**Mus musculus Cfap161, Cilia- and flagella-associated protein 161 [Q6P8Y0]**

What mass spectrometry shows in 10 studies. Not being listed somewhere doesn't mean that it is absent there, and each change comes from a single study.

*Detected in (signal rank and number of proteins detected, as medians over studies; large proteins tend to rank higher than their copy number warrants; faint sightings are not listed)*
• round spermatids  rank 1300 of 6100 (2 studies, 1000 to 1600)
• sperm  rank 1200 of 4600 (2 studies, 640 to 1800)
• testis  rank 3100 of 5900 (5 studies, 1100 to 6900)

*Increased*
• sorted male germ cells from mouse testis; early diplotene vs late pachytene spermatocytes: 1.7x (n=3)

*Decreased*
• sorted male germ cells from mouse testis; early pachytene vs zygotene spermatocytes: 5.4x (n=3)
• testes of adult mice; Mov10l1 conditional knockout vs littermate control: 1.7x (n=5)
• testis of six-week-old male C57 mice; NHWD870 (4 mg/kg, 3 weeks) vs untreated: 1.3x (n=3)